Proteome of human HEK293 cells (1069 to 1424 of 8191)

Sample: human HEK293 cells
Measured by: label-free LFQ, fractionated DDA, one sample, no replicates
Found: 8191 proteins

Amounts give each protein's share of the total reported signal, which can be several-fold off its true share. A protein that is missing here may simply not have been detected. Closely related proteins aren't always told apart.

ARF4, ADP-ribosylation factor 4 [P18085]; 0.018%
HMGN1, Non-histone chromosomal protein HMG-14 [P05114]; 0.018%
TSR1, Pre-rRNA-processing protein TSR1 homolog [Q2NL82]; 0.018%
BRD2, Bromodomain-containing protein 2 [P25440]; 0.018%
TP53, Cellular tumor antigen p53 [Q2XSC7]; 0.018%
DDX27, Probable ATP-dependent RNA helicase DDX27 [Q96GQ7]; 0.018%
SAMM50, Sorting and assembly machinery component 50 homolog [Q9Y512]; 0.017%
TPT1, Translationally-controlled tumor protein [P13693]; 0.017%
IPO9, Importin-9 [Q96P70]; 0.017%
WDR43, WD repeat-containing protein 43 [Q15061]; 0.017%
MRTO4, mRNA turnover protein 4 homolog [Q9UKD2]; 0.017%
RFC5, Replication factor C subunit 5 [P40937]; 0.017%
POP1, Ribonucleases P/MRP protein subunit POP1 [Q99575]; 0.017%
NOP14, Nucleolar protein 14 [P78316]; 0.017%
GET3, ATPase GET3 [O43681]; 0.017%
RBM3, RNA-binding protein 3 [P98179]; 0.017%
SNX2, Sorting nexin-2 [O60749]; 0.017%
HMGCS1, Hydroxymethylglutaryl-CoA synthase, cytoplasmic [Q01581]; 0.017%
RFC4, Replication factor C subunit 4 [P35249]; 0.017%
B2RCM3, Calpain-2 catalytic subunit; 0.017%
AK4, Adenylate kinase 4, mitochondrial [P27144]; 0.017%
MAT2B, Methionine adenosyltransferase 2 subunit beta [Q9NZL9]; 0.017%
SAR1A, Small COPII coat GTPase SAR1A [Q9NR31]; 0.017%
FAM120A, Constitutive coactivator of PPAR-gamma-like protein 1 [Q9NZB2]; 0.017%
PGM1, Phosphoglucomutase-1 [P36871]; 0.017%
SYNE2, Nesprin-2 [Q8WXH0]; 0.017%
CTBP1, C-terminal-binding protein 1 [Q13363]; 0.017%
PFDN2, Prefoldin subunit 2 [Q9UHV9]; 0.017%
PAFAH1B1, Platelet-activating factor acetylhydrolase IB subunit beta [P43034]; 0.017%
RRS1, Ribosome biogenesis regulatory protein homolog [Q15050]; 0.017%
DFFA, DNA fragmentation factor subunit alpha [O00273]; 0.017%
CTSD, Cathepsin D [P07339]; 0.017%
STOML2, Stomatin-like protein 2, mitochondrial [Q9UJZ1]; 0.017%
GRHPR, Glyoxylate reductase/hydroxypyruvate reductase [Q9UBQ7]; 0.017%
WDR12, Ribosome biogenesis protein WDR12 [Q9GZL7]; 0.017%
APEH, Acylamino-acid-releasing enzyme [P13798]; 0.017%
TNPO3, Transportin-3 [Q9Y5L0]; 0.017%
SMS, Spermine synthase [P52788]; 0.017%
PLRG1, Pleiotropic regulator 1 [O43660]; 0.017%
BPNT1, 3'(2'),5'-bisphosphate nucleotidase 1 [O95861]; 0.017%
WDR36, WD repeat-containing protein 36 [Q8NI36]; 0.017%
UQCRFS1/UQCRFS1P1, Cytochrome b-c1 complex subunit Rieske, mitochondrial [P47985]; 0.017%
BOP1, Ribosome biogenesis protein BOP1 [Q14137]; 0.017%
VAT1, Synaptic vesicle membrane protein VAT-1 homolog [Q99536]; 0.017%
PMPCB, Mitochondrial-processing peptidase subunit beta [O75439]; 0.017%
EIF4A2, Eukaryotic initiation factor 4A-II [Q14240]; 0.017%
IDH1, Isocitrate dehydrogenase [NADP] cytoplasmic [O75874]; 0.017%
AGPS, Alkyldihydroxyacetonephosphate synthase, peroxisomal [O00116]; 0.017%
SNX1, Sorting nexin-1 [Q13596]; 0.017%
STK26, Serine/threonine-protein kinase 26 [Q9P289]; 0.017%
AP3B1, AP-3 complex subunit beta-1 [O00203]; 0.017%
PSMA2, Proteasome subunit alpha type-2 [P25787]; 0.017%
PEG10, Retrotransposon-derived protein PEG10 [Q86TG7]; 0.017%
H1-4, Histone H1.4 [P10412]; 0.017%
CEBPZ, CCAAT/enhancer-binding protein zeta [Q03701]; 0.017%
PUS7, Pseudouridylate synthase 7 homolog [Q96PZ0]; 0.017%
HMGA1, High mobility group protein HMG-I/HMG-Y [P17096]; 0.017%
TBRG4, FAST kinase domain-containing protein 4 [Q969Z0]; 0.017%
ANP32E, Acidic leucine-rich nuclear phosphoprotein 32 family member E [Q9BTT0]; 0.016%
COMT, Catechol O-methyltransferase [P21964]; 0.016%
ACACA, Acetyl-CoA carboxylase 1 [Q13085]; 0.016%
HDAC2, Histone deacetylase 2 [Q92769]; 0.016%
Q9NXW1, Translationally-controlled tumor protein; 0.016%
REEP5, Receptor expression-enhancing protein 5 [Q00765]; 0.016%
EIF2A, Eukaryotic translation initiation factor 2A [Q9BY44]; 0.016%
DDX39A, ATP-dependent RNA helicase DDX39A [O00148]; 0.016%
A0A1W2PNV4, Actin-related protein 2/3 complex subunit 1A; 0.016%
TIMM8B, Mitochondrial import inner membrane translocase subunit Tim8 B [Q9Y5J9]; 0.016%
PAFAH1B3, Platelet-activating factor acetylhydrolase IB subunit alpha1 [Q15102]; 0.016%
GLUL, Glutamine synthetase [P15104]; 0.016%
GLS, Glutaminase kidney isoform, mitochondrial [O94925]; 0.016%
SART1, U4/U6.U5 tri-snRNP-associated protein 1 [O43290]; 0.016%
SRP72, Signal recognition particle subunit SRP72 [O76094]; 0.016%
TYMS, Thymidylate synthase [P04818]; 0.016%
S100A13, Protein S100-A13 [Q99584]; 0.016%
DENR, Density-regulated protein [O43583]; 0.016%
NKRF, NF-kappa-B-repressing factor [O15226]; 0.016%
RAB2A, Ras-related protein Rab-2A [P61019]; 0.016%
RPA3, Replication protein A 14 kDa subunit [P35244]; 0.016%
SEC13, Protein SEC13 homolog [P55735]; 0.016%
NAPA, Alpha-soluble NSF attachment protein [P54920]; 0.016%
SLTM, SAFB-like transcription modulator [Q9NWH9]; 0.016%
MRPS22, Small ribosomal subunit protein mS22 [P82650]; 0.016%
MIA3, Transport and Golgi organization protein 1 homolog [Q5JRA6]; 0.016%
TSFM, Elongation factor Ts, mitochondrial [P43897]; 0.016%
NUP107, Nuclear pore complex protein Nup107 [P57740]; 0.016%
CLPP, ATP-dependent Clp protease proteolytic subunit, mitochondrial [Q16740]; 0.016%
RAB5C, Ras-related protein Rab-5C [P51148]; 0.016%
POLR2H, DNA-directed RNA polymerases I, II, and III subunit RPABC3 [P52434]; 0.016%
BRD4, Bromodomain-containing protein 4 [O60885]; 0.016%
NCAPG, Condensin complex subunit 3 [Q9BPX3]; 0.016%
COPE, Coatomer subunit epsilon [O14579]; 0.016%
LRBA, Lipopolysaccharide-responsive and beige-like anchor protein [P50851]; 0.016%
ADSL, Adenylosuccinate lyase [P30566]; 0.016%
CHAMP1, Chromosome alignment-maintaining phosphoprotein 1 [Q96JM3]; 0.016%
EEF1E1, Eukaryotic translation elongation factor 1 epsilon-1 [O43324]; 0.016%
UBQLN1, Ubiquilin-1 [Q9UMX0]; 0.016%
PPIH, Peptidyl-prolyl cis-trans isomerase H [O43447]; 0.016%
DNAJB1, DnaJ homolog subfamily B member 1 [P25685]; 0.016%
PCNT, Pericentrin [O95613]; 0.016%
PGRMC2, Membrane-associated progesterone receptor component 2 [O15173]; 0.016%
ZNF598, E3 ubiquitin-protein ligase ZNF598 [Q86UK7]; 0.016%
RECQL, ATP-dependent DNA helicase Q1 [P46063]; 0.016%
SAMHD1, Deoxynucleoside triphosphate triphosphohydrolase SAMHD1 [Q9Y3Z3]; 0.016%
SNX6, Sorting nexin-6 [Q9UNH7]; 0.016%
SEC22B, Vesicle-trafficking protein SEC22b [O75396]; 0.016%
COLGALT1, Procollagen galactosyltransferase 1 [Q8NBJ5]; 0.016%
TOMM34, Mitochondrial import receptor subunit TOM34 [Q15785]; 0.016%
PITRM1, Presequence protease, mitochondrial [Q5JRX3]; 0.016%
DPP3, Dipeptidyl peptidase 3 [Q9NY33]; 0.016%
PACSIN2, Protein kinase C and casein kinase substrate in neurons protein 2 [Q9UNF0]; 0.016%
MACROH2A2, Core histone macro-H2A.2 [Q9P0M6]; 0.016%
AP2B1, AP-2 complex subunit beta [P63010]; 0.016%
SEC23A, Protein transport protein Sec23A [Q15436]; 0.016%
AIP, peptidylprolyl isomerase [B7SBB1]; 0.016%
GNL2, Nucleolar GTP-binding protein 2 [Q13823]; 0.016%
WDR3, WD repeat-containing protein 3 [Q9UNX4]; 0.016%
CFL2, Cofilin-2 [Q9Y281]; 0.016%
NUP133, Nuclear pore complex protein Nup133 [Q8WUM0]; 0.016%
AHCYL1, S-adenosylhomocysteine hydrolase-like protein 1 [O43865]; 0.016%
PSPH, Phosphoserine phosphatase [P78330]; 0.016%
PEPD, Xaa-Pro dipeptidase [P12955]; 0.016%
POLD1, DNA polymerase delta catalytic subunit [P28340]; 0.016%
DDX54, ATP-dependent RNA helicase DDX54 [Q8TDD1]; 0.016%
GSTM3, Glutathione S-transferase Mu 3 [P21266]; 0.016%
IDH3B, Isocitrate dehydrogenase [NAD] subunit beta, mitochondrial [O43837]; 0.016%
ACAD9, Complex I assembly factor ACAD9, mitochondrial [Q9H845]; 0.016%
PRPF3, U4/U6 small nuclear ribonucleoprotein Prp3 [O43395]; 0.016%
RAVER1, Ribonucleoprotein PTB-binding 1 [Q8IY67]; 0.016%
SNX3, Sorting nexin-3 [O60493]; 0.016%
BMS1, Ribosome biogenesis protein BMS1 homolog [Q14692]; 0.016%
COTL1, Coactosin-like protein [Q14019]; 0.016%
GRPEL1, GrpE protein homolog 1, mitochondrial [Q9HAV7]; 0.016%
THOC3, THO complex subunit 3 [Q96J01]; 0.016%
CLTA, Clathrin light chain A [P09496]; 0.015%
NPM3, Nucleoplasmin-3 [O75607]; 0.015%
IDE, Insulin-degrading enzyme [P14735]; 0.015%
TMEM109, Voltage-gated monoatomic cation channel TMEM109 [Q9BVC6]; 0.015%
NUP54, Nucleoporin p54 [Q7Z3B4]; 0.015%
UTP20, Small subunit processome component 20 homolog [O75691]; 0.015%
CAT, Catalase [P04040]; 0.015%
HTATSF1, 17S U2 SnRNP complex component HTATSF1 [O43719]; 0.015%
CDK12, Cyclin-dependent kinase 12 [Q9NYV4]; 0.015%
ITGB1, Integrin beta-1 [P05556]; 0.015%
UCHL3, Ubiquitin carboxyl-terminal hydrolase isozyme L3 [P15374]; 0.015%
HAT1, Histone acetyltransferase type B catalytic subunit [O14929]; 0.015%
CNPY2, Canopy FGF signaling regulator 2 [F8VXJ7]; 0.015%
ASCC3, Activating signal cointegrator 1 complex subunit 3 [Q8N3C0]; 0.015%
DBI, Acyl-CoA-binding protein [P07108]; 0.015%
RAD21, Double-strand-break repair protein rad21 homolog [O60216]; 0.015%
A0A384MTJ7, aldehyde dehydrogenase (NAD(+)); 0.015%
PSMD8, 26S proteasome non-ATPase regulatory subunit 8 [P48556]; 0.015%
LRRFIP1, Leucine rich repeat (In FLII) interacting protein 1, isoform CRA_c [A0A0F7NGI8]; 0.015%
VPS29, Vacuolar protein sorting-associated protein 29 [Q9UBQ0]; 0.015%
AFG3L2, Mitochondrial inner membrane m-AAA protease component AFG3L2 [Q9Y4W6]; 0.015%
USP10, Ubiquitin carboxyl-terminal hydrolase 10 [Q14694]; 0.015%
NOC2L, Nucleolar complex protein 2 homolog [Q9Y3T9]; 0.015%
SRP14, Signal recognition particle 14 kDa protein [P37108]; 0.015%
ZNF638, Zinc finger protein 638 [Q14966]; 0.015%
RBM10, RNA-binding protein 10 [P98175]; 0.015%
THOC2, THO complex subunit 2 [Q8NI27]; 0.015%
ECH1, Delta(3,5)-Delta(2,4)-dienoyl-CoA isomerase, mitochondrial [Q13011]; 0.015%
HM13, Signal peptide peptidase [Q8TCT9]; 0.015%
IQCB1, IQ calmodulin-binding motif-containing protein 1 [Q15051]; 0.015%
PLOD1, Procollagen-lysine,2-oxoglutarate 5-dioxygenase 1 [Q02809]; 0.015%
MYCBP, c-Myc-binding protein [Q99417]; 0.015%
SH3GL1, Endophilin-A2 [Q99961]; 0.015%
METAP1, Methionine aminopeptidase 1 [P53582]; 0.015%
MYO1C, Unconventional myosin-Ic [O00159]; 0.015%
LIMA1, LIM domain and actin-binding protein 1 [Q9UHB6]; 0.015%
TTC1, Tetratricopeptide repeat protein 1 [Q99614]; 0.015%
BYSL, Bystin [Q13895]; 0.015%
PFDN6, Prefoldin subunit 6 [O15212]; 0.015%
TOMM22, Mitochondrial import receptor subunit TOM22 homolog [Q9NS69]; 0.015%
CYB5B, Cytochrome b5 type B [O43169]; 0.015%
TIAL1, Nucleolysin TIAR [Q01085]; 0.015%
PUM1, Pumilio homolog 1 [Q14671]; 0.015%
PDXK, Pyridoxal kinase [O00764]; 0.015%
CROCC, Rootletin [Q5TZA2]; 0.015%
WBP11, WW domain-binding protein 11 [Q9Y2W2]; 0.015%
TMEM43, Transmembrane protein 43 [Q9BTV4]; 0.015%
AFG2A, ATPase family gene 2 protein homolog A [Q8NB90]; 0.015%
TWF2, Twinfilin-2 [Q6IBS0]; 0.015%
CARHSP1, Calcium-regulated heat-stable protein 1 [Q9Y2V2]; 0.015%
DBNL, Drebrin-like protein [Q9UJU6]; 0.015%
GSS, Glutathione synthetase [P48637]; 0.015%
IPO8, Importin-8 [O15397]; 0.015%
TXLNG, Gamma-taxilin [Q9NUQ3]; 0.015%
PDLIM5 [A0A024RDE8]; 0.015%
SERPINH1, Serpin H1 [P50454]; 0.015%
CAPZA2, F-actin-capping protein subunit alpha-2 [P47755]; 0.015%
PDS5B, Sister chromatid cohesion protein PDS5 homolog B [Q9NTI5]; 0.015%
DAD1, Dolichyl-diphosphooligosaccharide--protein glycosyltransferase subunit DAD1 [P61803]; 0.015%
NOC3L, Nucleolar complex protein 3 homolog [Q8WTT2]; 0.015%
SNX9, Sorting nexin-9 [Q9Y5X1]; 0.015%
PYCR1, Pyrroline-5-carboxylate reductase 1, mitochondrial [P32322]; 0.015%
POR, NADPH--cytochrome P450 reductase [P16435]; 0.015%
DDX56, Probable ATP-dependent RNA helicase DDX56 [Q9NY93]; 0.014%
CCDC124, Coiled-coil domain-containing protein 124 [Q96CT7]; 0.014%
CNDP2, Cytosolic non-specific dipeptidase [Q96KP4]; 0.014%
S100A10, Protein S100-A10 [P60903]; 0.014%
CLPX, ATP-dependent clpX-like chaperone, mitochondrial [O76031]; 0.014%
RNPS1, RNA-binding protein with serine-rich domain 1 [Q15287]; 0.014%
CMBL, Carboxymethylenebutenolidase homolog [Q96DG6]; 0.014%
CPNE1, Copine-1 [Q99829]; 0.014%
NUP62, Nuclear pore glycoprotein p62 [P37198]; 0.014%
LUC7L3, Luc7-like protein 3 [O95232]; 0.014%
AP1M1, AP-1 complex subunit mu-1 [Q9BXS5]; 0.014%
SF3B6, Splicing factor 3B subunit 6 [Q9Y3B4]; 0.014%
MOGS, Mannosyl-oligosaccharide glucosidase [Q13724]; 0.014%
ATP5F1D, ATP synthase F(1) complex subunit delta, mitochondrial [P30049]; 0.014%
HSDL2, Hydroxysteroid dehydrogenase-like protein 2 [Q6YN16]; 0.014%
SNW1, SNW domain-containing protein 1 [Q13573]; 0.014%
TES, Testin [Q9UGI8]; 0.014%
SRPK1, SRSF protein kinase 1 [Q96SB4]; 0.014%
SPEN, Msx2-interacting protein [Q96T58]; 0.014%
DDX47, Probable ATP-dependent RNA helicase DDX47 [Q9H0S4]; 0.014%
NUP153, Nuclear pore complex protein Nup153 [P49790]; 0.014%
TCEA1, Transcription elongation factor A protein 1 [P23193]; 0.014%
NIFK, MKI67 FHA domain-interacting nucleolar phosphoprotein [Q9BYG3]; 0.014%
FDXR, NADPH:adrenodoxin oxidoreductase, mitochondrial [P22570]; 0.014%
RPL37A, Large ribosomal subunit protein eL43 [P61513]; 0.014%
SDHB, Succinate dehydrogenase [ubiquinone] iron-sulfur subunit, mitochondrial [P21912]; 0.014%
PPP1R7, Protein phosphatase 1 regulatory subunit 7 [Q15435]; 0.014%
MCTS1, Malignant T-cell-amplified sequence 1 [Q9ULC4]; 0.014%
AASDHPPT, L-aminoadipate-semialdehyde dehydrogenase-phosphopantetheinyl transferase [Q9NRN7]; 0.014%
ACADM, Medium-chain specific acyl-CoA dehydrogenase, mitochondrial [P11310]; 0.014%
SEC23IP, SEC23-interacting protein [Q9Y6Y8]; 0.014%
DOCK7, Dedicator of cytokinesis protein 7 [Q96N67]; 0.014%
MRPL13, Large ribosomal subunit protein uL13m [Q9BYD1]; 0.014%
PSMD10, 26S proteasome non-ATPase regulatory subunit 10 [O75832]; 0.014%
GIGYF2, GRB10-interacting GYF protein 2 [Q6Y7W6]; 0.014%
GFM1, Elongation factor G, mitochondrial [E5KND7]; 0.014%
B4DLN1, Mitochondrial dicarboxylate carrier; 0.014%
IMPDH1, Inosine-5'-monophosphate dehydrogenase 1 [P20839]; 0.014%
MTAP, S-methyl-5'-thioadenosine phosphorylase [Q13126]; 0.014%
ELAC2, Zinc phosphodiesterase ELAC protein 2 [Q9BQ52]; 0.014%
VPS26A, Vacuolar protein sorting-associated protein 26A [O75436]; 0.014%
SEC24C, Protein transport protein Sec24C [P53992]; 0.014%
UTP14A, U3 small nucleolar RNA-associated protein 14 homolog A [Q9BVJ6]; 0.014%
UBR5, E3 ubiquitin-protein ligase UBR5 [O95071]; 0.014%
SRPRB, Signal recognition particle receptor subunit beta [Q9Y5M8]; 0.014%
DDI2, Protein DDI1 homolog 2 [Q5TDH0]; 0.014%
AGK, Acylglycerol kinase, mitochondrial [Q53H12]; 0.014%
PTCD3, Small ribosomal subunit protein mS39 [Q96EY7]; 0.014%
AK1, Adenylate kinase isoenzyme 1 [P00568]; 0.014%
PSMD9, 26S proteasome non-ATPase regulatory subunit 9 [O00233]; 0.014%
UCHL5, Ubiquitin carboxyl-terminal hydrolase isozyme L5 [Q9Y5K5]; 0.014%
SEC16A, Protein transport protein sec16 [F1T0I1]; 0.014%
COX7C, Cytochrome c oxidase subunit 7C, mitochondrial [P15954]; 0.014%
PDCD10, Programmed cell death protein 10 [Q9BUL8]; 0.014%
DDAH1, N(G),N(G)-dimethylarginine dimethylaminohydrolase 1 [O94760]; 0.014%
AGL, Glycogen debranching enzyme [P35573]; 0.014%
SRSF11, Serine/arginine-rich splicing factor 11 [Q05519]; 0.014%
DNAAF5, Dynein axonemal assembly factor 5 [Q86Y56]; 0.014%
COX6B1, Cytochrome c oxidase subunit 6B1 [P14854]; 0.014%
H1-0, Histone H1.0 [P07305]; 0.014%
NDUFV1, NADH dehydrogenase [ubiquinone] flavoprotein 1, mitochondrial [P49821]; 0.014%
KIF4A, Chromosome-associated kinesin KIF4A [O95239]; 0.014%
RAE1, mRNA export factor RAE1 [P78406]; 0.014%
NAE1, NEDD8-activating enzyme E1 regulatory subunit [Q13564]; 0.014%
CUL4A, Cullin-4A [Q13619]; 0.014%
SUGP2, SURP and G-patch domain-containing protein 2 [Q8IX01]; 0.014%
PTMS, Parathymosin [P20962]; 0.014%
YTHDF2, YTH domain-containing family protein 2 [Q9Y5A9]; 0.014%
ADK, Adenosine kinase [P55263]; 0.014%
DHFR, Dihydrofolate reductase [P00374]; 0.014%
AKR1B10, Aldo-keto reductase family 1 member B10 [O60218]; 0.014%
SH3GLB1, Endophilin-B1 [Q9Y371]; 0.013%
TBL1XR1, F-box-like/WD repeat-containing protein TBL1XR1 [Q9BZK7]; 0.013%
KRR1, KRR1 small subunit processome component homolog [Q13601]; 0.013%
DNAJB11, DnaJ homolog subfamily B member 11 [Q9UBS4]; 0.013%
MYG1, MYG1 exonuclease [Q9HB07]; 0.013%
FAF1, FAS-associated factor 1 [Q9UNN5]; 0.013%
HK2, Hexokinase-2 [P52789]; 0.013%
ISOC1, Isochorismatase domain-containing protein 1 [Q96CN7]; 0.013%
SNX12, Sorting nexin-12 [Q9UMY4]; 0.013%
ASPH, Aspartyl/asparaginyl beta-hydroxylase [Q12797]; 0.013%
B4DXB9, Serine--tRNA ligase, mitochondrial; 0.013%
SLC25A24, Mitochondrial adenyl nucleotide antiporter SLC25A24 [Q6NUK1]; 0.013%
ZRANB2, Zinc finger Ran-binding domain-containing protein 2 [O95218]; 0.013%
GPHN, Gephyrin [Q9NQX3]; 0.013%
VBP1, Prefoldin subunit 3 [P61758]; 0.013%
NMT1, Glycylpeptide N-tetradecanoyltransferase 1 [P30419]; 0.013%
CAB39, Calcium-binding protein 39 [Q9Y376]; 0.013%
LRRC40, Leucine-rich repeat-containing protein 40 [Q9H9A6]; 0.013%
UNC45A, Protein unc-45 homolog A [Q9H3U1]; 0.013%
KIF2A, Kinesin-like protein KIF2A [O00139]; 0.013%
SLC25A1, Tricarboxylate transport protein, mitochondrial [P53007]; 0.013%
PHF5A, PHD finger-like domain-containing protein 5A [Q7RTV0]; 0.013%
CD44, CD44 antigen [P16070]; 0.013%
GALK1, Galactokinase [P51570]; 0.013%
EFHD2, EF-hand domain-containing protein D2 [Q96C19]; 0.013%
B4DL80, Cell division cycle protein 27 homolog; 0.013%
PPIL1, Peptidyl-prolyl cis-trans isomerase-like 1 [Q9Y3C6]; 0.013%
OXSR1, Serine/threonine-protein kinase OSR1 [O95747]; 0.013%
TXNL1, Thioredoxin-like protein 1 [O43396]; 0.013%
CBX1, Chromobox protein homolog 1 [P83916]; 0.013%
TIMM50, Mitochondrial import inner membrane translocase subunit TIM50 [Q3ZCQ8]; 0.013%
RO60, RNA-binding protein RO60 [P10155]; 0.013%
IVD, Isovaleryl-CoA dehydrogenase, mitochondrial [P26440]; 0.013%
MTHFD2, Bifunctional methylenetetrahydrofolate dehydrogenase/cyclohydrolase, mitochondrial [P13995]; 0.013%
BLVRA, Biliverdin reductase A [P53004]; 0.013%
TLE3, Transducin-like enhancer protein 3 [Q04726]; 0.013%
LIG3, DNA ligase 3 [P49916]; 0.013%
OGT, UDP-N-acetylglucosamine--peptide N-acetylglucosaminyltransferase 110 kDa subunit [O15294]; 0.013%
MYO1B, Unconventional myosin-Ib [O43795]; 0.013%
ATP5MG, ATP synthase F(0) complex subunit g, mitochondrial [O75964]; 0.013%
DDX50, ATP-dependent RNA helicase DDX50 [Q9BQ39]; 0.013%
PPP6R2, Serine/threonine-protein phosphatase 6 regulatory subunit 2 [O75170]; 0.013%
YTHDF3, YTH domain-containing family protein 3 [Q7Z739]; 0.013%
DHX36, ATP-dependent DNA/RNA helicase DHX36 [Q9H2U1]; 0.013%
NUP43, Nucleoporin Nup43 [Q8NFH3]; 0.013%
ARPC4, Actin-related protein 2/3 complex subunit 4 [P59998]; 0.013%
CDK11A, Cyclin-dependent kinase 11A [Q9UQ88]; 0.013%
NDUFA9, NADH dehydrogenase [ubiquinone] 1 alpha subcomplex subunit 9, mitochondrial [Q16795]; 0.013%
NOC4L, Nucleolar complex protein 4 homolog [Q9BVI4]; 0.013%
CHD1L, Chromodomain-helicase-DNA-binding protein 1-like [Q86WJ1]; 0.013%
CCDC6, Coiled-coil domain-containing protein 6 [Q16204]; 0.013%
IK, Protein Red [Q13123]; 0.013%
NUP160, Nuclear pore complex protein Nup160 [Q12769]; 0.013%
VRK1, Serine/threonine-protein kinase VRK1 [Q99986]; 0.013%
RAB10, Ras-related protein Rab-10 [P61026]; 0.013%
GBF1, Golgi-specific brefeldin A-resistance guanine nucleotide exchange factor 1 [Q92538]; 0.013%
NDUFA10, NADH dehydrogenase [ubiquinone] 1 alpha subcomplex subunit 10, mitochondrial [O95299]; 0.013%
AP1G1, AP-1 complex subunit gamma-1 [O43747]; 0.013%
ABHD10, Palmitoyl-protein thioesterase ABHD10, mitochondrial [Q9NUJ1]; 0.013%
PPID, Peptidyl-prolyl cis-trans isomerase D [Q08752]; 0.013%
B4DL07, ATP-binding cassette sub-family D member 3; 0.013%
CALD1, Caldesmon 1 [E7EX44]; 0.013%
ROCK2, Rho-associated protein kinase 2 [O75116]; 0.013%
HSD17B12, Very-long-chain 3-oxoacyl-CoA reductase [Q53GQ0]; 0.013%
CSK, Tyrosine-protein kinase CSK [P41240]; 0.013%
AKR1C3, Aldo-keto reductase family 1 member C3 [P42330]; 0.013%
SRSF5, Serine/arginine-rich splicing factor 5 [Q13243]; 0.013%
ADNP, Activity-dependent neuroprotector homeobox protein [Q9H2P0]; 0.013%
DIDO1, Death-inducer obliterator 1 [Q9BTC0]; 0.013%
STAG2, Cohesin subunit SA-2 [Q8N3U4]; 0.013%
USP24, Ubiquitin carboxyl-terminal hydrolase 24 [Q9UPU5]; 0.013%
PYCR2, Pyrroline-5-carboxylate reductase 2 [Q96C36]; 0.012%
EIF4G3, Eukaryotic translation initiation factor 4 gamma 3 [A0A0U1RQK7]; 0.012%
DNTTIP2, Deoxynucleotidyltransferase terminal-interacting protein 2 [Q5QJE6]; 0.012%
NCLN, BOS complex subunit NCLN [Q969V3]; 0.012%
LAMP1, Lysosome-associated membrane glycoprotein 1 [P11279]; 0.012%
PAIP1, Polyadenylate-binding protein-interacting protein 1 [Q9H074]; 0.012%
AARS2, Alanine--tRNA ligase, mitochondrial [Q5JTZ9]; 0.012%
CSNK2B, Casein kinase II subunit beta [P67870]; 0.012%
YY1, Transcriptional repressor protein YY1 [P25490]; 0.012%
GTF3C5, General transcription factor 3C polypeptide 5 [Q9Y5Q8]; 0.012%
CHERP, Calcium homeostasis endoplasmic reticulum protein [Q8IWX8]; 0.012%
UQCRB, Cytochrome b-c1 complex subunit 7 [P14927]; 0.012%
MRPS27, Small ribosomal subunit protein mS27 [Q92552]; 0.012%
CUL3, Cullin-3 [Q13618]; 0.012%
RANBP3, Ran-binding protein 3 [Q9H6Z4]; 0.012%
ZMPSTE24, CAAX prenyl protease 1 homolog [O75844]; 0.012%
ALDOC, Fructose-bisphosphate aldolase C [P09972]; 0.012%